## Terephthalic acid

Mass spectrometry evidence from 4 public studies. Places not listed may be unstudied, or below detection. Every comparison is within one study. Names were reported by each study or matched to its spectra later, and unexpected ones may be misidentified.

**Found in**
keratinocytes (Homo sapiens); 1 study
saliva (Homo sapiens); 1 study
feces (Homo sapiens); 1 study
blood serum (Macaca fascicularis); 1 study
hepatic portal vein serum (Macaca fascicularis); 1 study